== Rattus norvegicus Small ribosomal subunit protein eS21 (Rps21) ==

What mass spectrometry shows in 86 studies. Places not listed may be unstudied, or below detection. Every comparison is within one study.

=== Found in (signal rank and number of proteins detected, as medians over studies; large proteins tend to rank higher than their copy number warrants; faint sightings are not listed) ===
spleen  no. 70 of 2600 (1 study)
submandibular gland  no. 150 of 4700 (1 study)
cultured neuronal cells  no. 220 of 6300 (1 study)
bone marrow mesenchymal stromal cells  no. 250 of 7300 (1 study)
heart primordium  no. 250 of 7200 (1 study)
cerebral cortex  no. 190 of 3900 (1 study)
primitive heart tube  no. 340 of 7100 (1 study)
atrial cardiomyocytes  no. 270 of 4400 (1 study)
lung  no. 340 of 5100 (3 studies, 240 to 420)
INS-1 832/13 cells  no. 310 of 3200 (1 study)
frontal cortex  no. 400 of 4800 (1 study)
testis  no. 340 of 3000 (4 studies, 310 to 360)
skeletal muscle  no. 330 of 2600 (2 studies, 310 to 360)
oligodendrocyte precursor cells  no. 410 of 3400 (1 study)
glomerulus  no. 560 of 6200 (1 study)
kidney  no. 470 of 4000 (6 studies, 340 to 1300)
PC12 cells  no. 500 of 3600 (3 studies, 320 to 550)
RCS cells  no. 500 of 3400 (1 study)
kidney tubules  no. 670 of 5900 (1 study)
primary hepatocytes  no. 400 of 2200 (1 study)
muscle  no. 360 of 1400 (1 study)
heart ventricle  no. 450 of 2100 (1 study)
C6 cells  no. 340 of 1100 (2 studies, 200 to 480)
periodontal ligament  no. 260 of 600 (1 study)
heart  no. 700 of 4100 (10 studies, middle half 550 to 1100)
liver  no. 620 of 3000 (12 studies, middle half 280 to 750)
bronchoalveolar lavage fluid  no. 250 of 470 (1 study)
spinal cord  no. 890 of 5500 (4 studies, 280 to 1300)
astrocytes  no. 560 of 2200 (2 studies, 440 to 680)
cardiomyocytes  no. 760 of 4000 (3 studies, 150 to 1100)
retina  no. 240 of 350 (1 study)
INS-1 cells  no. 900 of 5000 (1 study)
NR8383 cells  no. 790 of 3700 (2 studies, 750 to 840)
INS-1E cells  no. 1100 of 6300 (2 studies, 680 to 1500)
cortical neurons  no. 800 of 3300 (2 studies, 240 to 1400)
colon  no. 600 of 1800 (1 study)
right atrium  no. 1100 of 5700 (1 study)
left ventricle  no. 1100 of 5400 (1 study)
thymus  no. 920 of 3800 (1 study)
left atrium  no. 1100 of 5600 (1 study)
trigeminal ganglion  no. 1100 of 4800 (1 study)
brain  no. 860 of 3100 (6 studies, 620 to 1500)
right ventricle  no. 1100 of 5300 (1 study)
cardiac fibroblasts  no. 930 of 2800 (1 study)
ovary  no. 900 of 2400 (1 study)
heart left ventricle  no. 1100 of 3400 (3 studies, 700 to 2000)
plantaris muscle  no. 640 of 1100 (1 study)
NR8383 macrophages  no. 700 of 1300 (1 study)
ependymal cells  no. 700 of 1100 (1 study)
visual cortex  no. 940 of 1900 (1 study)
hippocampus  no. 1500 of 4800 (7 studies, 820 to 2700)
nucleus accumbens  no. 1800 of 5900 (2 studies, 690 to 2900)
neocortex  no. 1600 of 3300 (1 study)
medial amygdala  no. 1900 of 4500 (1 study)
cardiomyocyte-neuron co-culture  no. 1500 of 2500 (1 study)
lateral septum  no. 2100 of 3800 (1 study)
medial prefrontal cortex  no. 2500 of 4500 (1 study)
spermatids  no. 2600 of 4200 (1 study)
spermatocytes  no. 2800 of 4300 (1 study)
Sertoli cells  no. 2900 of 4400 (1 study)
neurointermediate lobe of pituitary  no. 4300 of 7800 (1 study)

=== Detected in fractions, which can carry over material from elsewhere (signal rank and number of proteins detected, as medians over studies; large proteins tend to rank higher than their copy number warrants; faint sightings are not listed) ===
cultured neuronal cells, culture medium  no. 200 of 2900 (1 study)
INS-1E cells, membranes  no. 410 of 9300 (1 study)
C6 cells, culture medium  no. 180 of 630 (1 study)
INS-1E cells, nucleus  no. 760 of 9300 (1 study)
INS-1E cells, cytoplasm  no. 780 of 6800 (1 study)
brain, synaptic vesicles  no. 650 of 3200 (1 study)
liver, microsomes  no. 1300 of 5400 (1 study)

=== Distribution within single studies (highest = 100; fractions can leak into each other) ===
liver 100, spleen 95, heart 44, kidney 38, down to brain 18
liver 100, kidney 51, testis 47, brain 30

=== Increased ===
rat alveolar macrophage NR8383 cells; iE-DAP (24 h) vs untreated: 1.8-fold (n=4)

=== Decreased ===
rat alveolar macrophage NR8383 cells; iE-DAP with CDX vs iE-DAP alone: 1.9-fold (n=4)

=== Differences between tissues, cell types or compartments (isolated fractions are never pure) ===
Rattus norvegicus; brain vs liver: 3.2-fold lower (n=3)
Rattus norvegicus; kidney vs liver: 1.9-fold lower (n=3)
Rattus norvegicus; liver vs brain: 5.3-fold higher (n=8, technical repeats)
Rattus norvegicus; skeletal muscle vs liver, both fresh frozen: 2.2-fold lower (n=4)
Rattus norvegicus; testis vs liver, both fresh frozen: 1.8-fold lower (n=4)